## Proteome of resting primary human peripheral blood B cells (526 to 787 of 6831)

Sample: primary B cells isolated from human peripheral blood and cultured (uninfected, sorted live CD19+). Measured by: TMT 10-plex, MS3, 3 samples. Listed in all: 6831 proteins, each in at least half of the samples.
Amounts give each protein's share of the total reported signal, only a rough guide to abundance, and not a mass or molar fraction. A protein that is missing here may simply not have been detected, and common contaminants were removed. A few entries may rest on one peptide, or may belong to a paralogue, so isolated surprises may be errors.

ITPR2 – Inositol 1,4,5-trisphosphate-gated calcium channel ITPR2: 390 ppm
NDUFS1 – NADH-ubiquinone oxidoreductase 75 kDa subunit, mitochondrial: 390 ppm
SP110 – Sp110 nuclear body protein: 390 ppm
SIPA1 – Signal-induced proliferation-associated protein 1: 390 ppm
ILKAP – Integrin-linked kinase-associated serine/threonine phosphatase 2C: 390 ppm
PDPR – Pyruvate dehydrogenase phosphatase regulatory subunit, mitochondrial: 390 ppm
ZRANB2 – Zinc finger Ran-binding domain-containing protein 2: 390 ppm
CCT6A – T-complex protein 1 subunit zeta: 390 ppm
SMAP – Small acidic protein: 390 ppm
RIPOR2 – Rho family-interacting cell polarization regulator 2: 390 ppm
CAPZA1 – F-actin-capping protein subunit alpha-1: 390 ppm
DDX3X – ATP-dependent RNA helicase DDX3X: 380 ppm
PLEKHA2 – Pleckstrin homology domain-containing family A member 2: 380 ppm
CKAP5 – Cytoskeleton-associated protein 5: 380 ppm
POLDIP3 – Polymerase delta-interacting protein 3: 380 ppm
CARD11 – Caspase recruitment domain-containing protein 11: 380 ppm
PPIB – Peptidyl-prolyl cis-trans isomerase B: 380 ppm
RPS16 – Small ribosomal subunit protein uS9: 380 ppm
MTREX – Exosome RNA helicase MTR4: 380 ppm
SLC25A6 – ADP/ATP translocase 3: 380 ppm
RPS6KA5 – Ribosomal protein S6 kinase alpha-5: 380 ppm
USP47 – Ubiquitin carboxyl-terminal hydrolase 47: 380 ppm
SYNE3 – Nesprin-3: 380 ppm
YY1 – Transcriptional repressor protein YY1: 380 ppm
MDH2 – Malate dehydrogenase, mitochondrial: 380 ppm
ROCK2 – Rho-associated protein kinase 2: 380 ppm
MTA2 – Metastasis-associated protein MTA2: 380 ppm
LUC7L3 – Luc7-like protein 3: 380 ppm
GTF2I – General transcription factor II-I: 380 ppm
MYBBP1A – Myb-binding protein 1A: 380 ppm
SCAF11 – Protein SCAF11: 380 ppm
ZC3H13 – Zinc finger CCCH domain-containing protein 13: 380 ppm
SH3BP1 – SH3 domain-binding protein 1: 380 ppm
POLR2B – DNA-directed RNA polymerase II subunit RPB2: 380 ppm
NUP50 – Nuclear pore complex protein Nup50: 380 ppm
SNX5 – Sorting nexin-5: 380 ppm
GDI1 – Rab GDP dissociation inhibitor alpha: 380 ppm
PCF11 – Pre-mRNA cleavage complex 2 protein Pcf11: 380 ppm
RPN1 – Dolichyl-diphosphooligosaccharide--protein glycosyltransferase subunit 1: 380 ppm
NHERF1 – Na(+)/H(+) exchange regulatory cofactor NHE-RF1: 380 ppm
IMPA1 – Inositol monophosphatase 1: 380 ppm
ACTR2 – Actin-related protein 2: 380 ppm
SLK – STE20-like serine/threonine-protein kinase: 380 ppm
UFL1 – E3 UFM1-protein ligase 1: 370 ppm
AP3B1 – AP-3 complex subunit beta-1: 370 ppm
ZC3HAV1 – Zinc finger CCCH-type antiviral protein 1: 370 ppm
TMA7 – Translation machinery-associated protein 7: 370 ppm
MIDEAS – Mitotic deacetylase-associated SANT domain protein: 370 ppm
POLR3A – DNA-directed RNA polymerase III subunit RPC1: 370 ppm
ATIC – Bifunctional purine biosynthesis protein ATIC: 370 ppm
RPA1 – Replication protein A 70 kDa DNA-binding subunit: 370 ppm
SAE1 – SUMO-activating enzyme subunit 1: 370 ppm
PYGB – Glycogen phosphorylase, brain form: 370 ppm
DNM2 – Dynamin-2: 370 ppm
SDHB – Succinate dehydrogenase [ubiquinone] iron-sulfur subunit, mitochondrial: 370 ppm
ANXA5 – Annexin A5: 370 ppm
CDKN1B – Cyclin-dependent kinase inhibitor 1B: 370 ppm
CCT4 – T-complex protein 1 subunit delta: 370 ppm
IGF2R – Cation-independent mannose-6-phosphate receptor: 370 ppm
DDX27 – Probable ATP-dependent RNA helicase DDX27: 370 ppm
UQCRC2 – Cytochrome b-c1 complex subunit 2, mitochondrial: 370 ppm
YWHAG – 14-3-3 protein gamma: 370 ppm
TNFAIP8 – Tumor necrosis factor alpha-induced protein 8: 370 ppm
PSME2 – Proteasome activator complex subunit 2: 360 ppm
ARID1A – AT-rich interactive domain-containing protein 1A: 360 ppm
FKBP15 – FK506-binding protein 15: 360 ppm
GOT2 – Aspartate aminotransferase, mitochondrial: 360 ppm
IDH3A – Isocitrate dehydrogenase [NAD] subunit alpha, mitochondrial: 360 ppm
CHMP2A – Charged multivesicular body protein 2a: 360 ppm
PPWD1 – Peptidylprolyl isomerase domain and WD repeat-containing protein 1: 360 ppm
MIA3 – Transport and Golgi organization protein 1 homolog: 360 ppm
NFKB1 – Nuclear factor NF-kappa-B p105 subunit: 360 ppm
KMO – Kynurenine 3-monooxygenase: 360 ppm
RNMT – mRNA cap guanine-N(7) methyltransferase: 360 ppm
DDX18 – ATP-dependent RNA helicase DDX18: 360 ppm
TRAPPC9 – Trafficking protein particle complex subunit 9: 360 ppm
FLOT2 – Flotillin-2: 360 ppm
CISD1 – CDGSH iron-sulfur domain-containing protein 1: 360 ppm
NUDC – Nuclear migration protein nudC: 360 ppm
HSPE1 – 10 kDa heat shock protein, mitochondrial: 360 ppm
CYFIP2 – Cytoplasmic FMR1-interacting protein 2: 360 ppm
STIM1 – Stromal interaction molecule 1: 360 ppm
KRI1 – Protein KRI1 homolog: 360 ppm
CUL4B – Cullin 4B, isoform CRA_e: 360 ppm
HDHD2 – Haloacid dehalogenase-like hydrolase domain-containing protein 2: 360 ppm
SRRM2 – Serine/arginine repetitive matrix protein 2: 350 ppm
CLINT1 – Clathrin interactor 1: 350 ppm
SEC31A – Protein transport protein Sec31A: 350 ppm
EIF3B – Eukaryotic translation initiation factor 3 subunit B: 350 ppm
DLD – Dihydrolipoyl dehydrogenase, mitochondrial: 350 ppm
CUL5 – Cullin-5: 350 ppm
RABGAP1L – Rab GTPase-activating protein 1-like: 350 ppm
VAV3 – Guanine nucleotide exchange factor VAV3: 350 ppm
SEH1L – Nucleoporin SEH1: 350 ppm
H0YHG0 – DnaJ homolog subfamily C member 14: 350 ppm
DARS1 – Aspartate--tRNA ligase, cytoplasmic: 350 ppm
RPS6KA1 – Ribosomal protein S6 kinase alpha-1: 350 ppm
PRKCD – Protein kinase C delta type: 350 ppm
RPS4X – Small ribosomal subunit protein eS4, X isoform: 350 ppm
NASP – Nuclear autoantigenic sperm protein: 350 ppm
TRANK1 – TPR and ankyrin repeat-containing protein 1: 350 ppm
TSNAX – Translin-associated protein X: 350 ppm
YWHAB – 14-3-3 protein beta/alpha: 350 ppm
DLST – Dihydrolipoyllysine-residue succinyltransferase component of 2-oxoglutarate dehydrogenase complex, mitochondrial: 350 ppm
PSMD3 – 26S proteasome non-ATPase regulatory subunit 3: 350 ppm
PTPN23 – Tyrosine-protein phosphatase non-receptor type 23: 340 ppm
SAMD9 – Sterile alpha motif domain-containing protein 9: 340 ppm
STAG2 – Cohesin subunit SA-2: 340 ppm
ARHGAP30 – Rho GTPase-activating protein 30: 340 ppm
ARCN1 – Coatomer subunit delta: 340 ppm
CEP250 – Centrosome-associated protein CEP250: 340 ppm
ANKFY1 – Rabankyrin-5: 340 ppm
PPM1B – Protein phosphatase 1B: 340 ppm
POGZ – Pogo transposable element with ZNF domain: 340 ppm
AGL – Glycogen debranching enzyme: 340 ppm
HNRNPF – Heterogeneous nuclear ribonucleoprotein F: 340 ppm
EXOSC10 – Exosome complex component 10: 340 ppm
EML3 – Echinoderm microtubule-associated protein-like 3: 340 ppm
LY75 – Lymphocyte antigen 75: 340 ppm
ARPC5 – Actin-related protein 2/3 complex subunit 5: 340 ppm
DGLUCY – D-glutamate cyclase, mitochondrial: 340 ppm
PEBP1 – Phosphatidylethanolamine-binding protein 1: 340 ppm
DHX38 – Pre-mRNA-splicing factor ATP-dependent RNA helicase PRP16: 340 ppm
CCT3 – T-complex protein 1 subunit gamma: 340 ppm
COX4I1 – Cytochrome c oxidase subunit 4 isoform 1, mitochondrial: 340 ppm
CRYZ – Quinone oxidoreductase: 340 ppm
PAFAH1B1 – Platelet-activating factor acetylhydrolase IB subunit beta: 340 ppm
PSMC1 – 26S proteasome regulatory subunit 4: 340 ppm
SMC5 – Structural maintenance of chromosomes protein 5: 340 ppm
CHERP – Calcium homeostasis endoplasmic reticulum protein: 340 ppm
PITRM1 – Presequence protease, mitochondrial: 340 ppm
CIRBP – Cold-inducible RNA-binding protein: 340 ppm
ERP29 – Endoplasmic reticulum resident protein 29: 340 ppm
CUL3 – Cullin-3: 340 ppm
GRIPAP1 – GRIP1-associated protein 1: 340 ppm
SMARCD2 – SWI/SNF-related matrix-associated actin-dependent regulator of chromatin subfamily D member 2: 340 ppm
CREBBP – CREB-binding protein: 340 ppm
GIT2 – ARF GTPase-activating protein GIT2: 340 ppm
GLG1 – Golgi apparatus protein 1: 340 ppm
TMF1 – TATA element modulatory factor: 340 ppm
TRIP12 – E3 ubiquitin-protein ligase TRIP12: 340 ppm
STAT6 – Signal transducer and activator of transcription 6: 340 ppm
DECR1 – 2,4-dienoyl-CoA reductase [(3E)-enoyl-CoA-producing], mitochondrial: 340 ppm
MYL6 – Myosin light polypeptide 6: 340 ppm
VASP – Vasodilator-stimulated phosphoprotein: 340 ppm
CCT7 – T-complex protein 1 subunit eta: 330 ppm
IDH3B – Isocitrate dehydrogenase [NAD] subunit beta, mitochondrial: 330 ppm
CPSF1 – Cleavage and polyadenylation specificity factor subunit 1: 330 ppm
GTF3C1 – General transcription factor 3C polypeptide 1: 330 ppm
STAT5A – Signal transducer and activator of transcription 5A: 330 ppm
ATP5F1B – ATP synthase F(1) complex subunit beta, mitochondrial: 330 ppm
EIF2S2 – Eukaryotic translation initiation factor 2 subunit 2: 330 ppm
PDLIM2 – PDZ and LIM domain protein 2: 330 ppm
ITPR3 – Inositol 1,4,5-trisphosphate-gated calcium channel ITPR3: 330 ppm
ARID4A – AT-rich interactive domain-containing protein 4A: 330 ppm
PREX1 – Phosphatidylinositol 3,4,5-trisphosphate-dependent Rac exchanger 1 protein: 330 ppm
HDGFL2 – Hepatoma-derived growth factor-related protein 2: 330 ppm
WAPL – Wings apart-like protein homolog: 330 ppm
ARFGEF1 – Brefeldin A-inhibited guanine nucleotide-exchange protein 1: 330 ppm
RBM6 – RNA-binding protein 6: 330 ppm
DDX6 – Probable ATP-dependent RNA helicase DDX6: 330 ppm
GABPA – GA-binding protein alpha chain: 330 ppm
ZC3H4 – Zinc finger CCCH domain-containing protein 4: 330 ppm
CDK11B – Cyclin-dependent kinase 11B: 330 ppm
CR2 – Complement receptor type 2: 330 ppm
RBM22 – Pre-mRNA-splicing factor RBM22: 330 ppm
PACS1 – Phosphofurin acidic cluster sorting protein 1: 330 ppm
SKIC3 – Superkiller complex protein 3: 330 ppm
CD74 – HLA class II histocompatibility antigen gamma chain: 330 ppm
WDR82 – WD repeat-containing protein 82: 330 ppm
RBBP5 – Retinoblastoma-binding protein 5: 330 ppm
PIK3C2B – Phosphatidylinositol 4-phosphate 3-kinase C2 domain-containing subunit beta: 330 ppm
PDCD4 – Programmed cell death protein 4: 330 ppm
DMXL1 – DmX-like protein 1: 330 ppm
GSPT1 – Eukaryotic peptide chain release factor GTP-binding subunit ERF3A: 320 ppm
WASF2 – Actin-binding protein WASF2: 320 ppm
PSMA1 – Proteasome subunit alpha type-1: 320 ppm
UNC45A – Protein unc-45 homolog A: 320 ppm
ALYREF – THO complex subunit 4: 320 ppm
GNA13 – Guanine nucleotide-binding protein subunit alpha-13: 320 ppm
UVRAG – UV radiation resistance-associated gene protein: 320 ppm
DIP2B – Disco-interacting protein 2 homolog B: 320 ppm
TRIO – Triple functional domain protein: 320 ppm
OSBPL8 – Oxysterol-binding protein-related protein 8: 320 ppm
CAPN2 – Calpain-2 catalytic subunit: 320 ppm
XPO1 – Exportin-1: 320 ppm
NUP88 – Nuclear pore complex protein Nup88: 320 ppm
NOP2 – 28S rRNA (cytosine(4447)-C(5))-methyltransferase: 320 ppm
ATP2B1 – Plasma membrane calcium-transporting ATPase 1: 320 ppm
PACSIN2 – Protein kinase C and casein kinase substrate in neurons protein 2: 320 ppm
CENPC – Centromere protein C: 320 ppm
NUP210 – Nuclear pore membrane glycoprotein 210: 320 ppm
FERMT3 – Fermitin family homolog 3: 320 ppm
AARS1 – Alanine--tRNA ligase, cytoplasmic: 320 ppm
PRP4K – Serine/threonine-protein kinase PRP4 homolog: 320 ppm
CHD3 – Chromodomain-helicase-DNA-binding protein 3: 320 ppm
SART1 – U4/U6.U5 tri-snRNP-associated protein 1: 320 ppm
PPA2 – Inorganic pyrophosphatase 2, mitochondrial: 320 ppm
YARS1 – Tyrosine--tRNA ligase, cytoplasmic: 320 ppm
NUP98 – Nuclear pore complex protein Nup98-Nup96: 320 ppm
MAD1L1 – Mitotic spindle assembly checkpoint protein MAD1: 320 ppm
VAV2 – Guanine nucleotide exchange factor VAV2: 320 ppm
PITPNA – Phosphatidylinositol transfer protein alpha isoform: 320 ppm
DMAP1 – DNA methyltransferase 1-associated protein 1: 320 ppm
ARHGEF7 – Rho guanine nucleotide exchange factor 7: 320 ppm
LARS1 – Leucine--tRNA ligase, cytoplasmic: 320 ppm
H3-3A – Histone H3.3: 310 ppm
TASOR – Protein TASOR: 310 ppm
RFC1 – Replication factor C subunit 1: 310 ppm
UBLCP1 – Ubiquitin-like domain-containing CTD phosphatase 1: 310 ppm
KARS1 – Lysine--tRNA ligase: 310 ppm
DTX3L – E3 ubiquitin-protein ligase DTX3L: 310 ppm
THOC1 – THO complex subunit 1: 310 ppm
RSF1 – Remodeling and spacing factor 1: 310 ppm
ASCC3 – Activating signal cointegrator 1 complex subunit 3: 310 ppm
AKAP8 – A-kinase anchor protein 8: 310 ppm
RFX5 – DNA-binding protein RFX5: 310 ppm
GRB2 – Growth factor receptor-bound protein 2: 310 ppm
HNRNPA1 – Heterogeneous nuclear ribonucleoprotein A1: 310 ppm
AKR1A1 – Aldo-keto reductase family 1 member A1: 310 ppm
CNN2 – Calponin-2: 310 ppm
MSH2 – DNA mismatch repair protein Msh2: 310 ppm
ZZEF1 – Zinc finger ZZ-type and EF-hand domain-containing protein 1: 310 ppm
EIF2S3 – Eukaryotic translation initiation factor 2 subunit 3: 310 ppm
SNX2 – Sorting nexin-2: 310 ppm
ST13 – Hsc70-interacting protein: 310 ppm
PKN1 – Serine/threonine-protein kinase N1: 310 ppm
XAB2 – Pre-mRNA-splicing factor SYF1: 310 ppm
WIPF1 – WAS/WASL-interacting protein family member 1: 310 ppm
RPL13 – Large ribosomal subunit protein eL13: 310 ppm
DPP3 – Dipeptidyl peptidase 3: 310 ppm
MTDH – Protein LYRIC: 310 ppm
FLNC – Filamin-C: 310 ppm
EIF3L – Eukaryotic translation initiation factor 3 subunit L: 310 ppm
CLIC1 – Chloride intracellular channel protein 1: 310 ppm
MYH14 – Myosin-14: 310 ppm
PDHA1 – Pyruvate dehydrogenase E1 component subunit alpha, somatic form, mitochondrial: 310 ppm
GEMIN5 – Gem-associated protein 5: 310 ppm
LARP7 – La-related protein 7: 310 ppm
DDAH2 – Putative hydrolase DDAH2: 310 ppm
KPNB1 – Importin subunit beta-1: 300 ppm
KIF5B – Kinesin-1 heavy chain: 300 ppm
RANBP3 – Ran-binding protein 3: 300 ppm
P4HB – Protein disulfide-isomerase: 300 ppm
SYMPK – Symplekin: 300 ppm
HIBCH – 3-hydroxyisobutyryl-CoA hydrolase, mitochondrial: 300 ppm
SMU1 – WD40 repeat-containing protein SMU1: 300 ppm
UBE2O – (E3-independent) E2 ubiquitin-conjugating enzyme: 300 ppm
RPL13A – Large ribosomal subunit protein uL13: 300 ppm
CYCS – Cytochrome c: 300 ppm
GRK2 – Beta-adrenergic receptor kinase 1: 300 ppm
HSD17B4 – Peroxisomal multifunctional enzyme type 2: 300 ppm
COPG2 – Coatomer subunit gamma-2: 300 ppm
PREP – Prolyl endopeptidase: 300 ppm
ARHGDIA – Rho GDP-dissociation inhibitor 1: 300 ppm
RAB3GAP1 – Rab3 GTPase-activating protein catalytic subunit: 300 ppm
TUT4 – Terminal uridylyltransferase 4: 300 ppm
TAF15 – TATA-binding protein-associated factor 2N: 300 ppm
CHD2 – Chromodomain-helicase-DNA-binding protein 2: 300 ppm
CD180 – CD180 antigen: 300 ppm
ARFGEF2 – Brefeldin A-inhibited guanine nucleotide-exchange protein 2: 300 ppm
FLOT1 – Flotillin-1: 300 ppm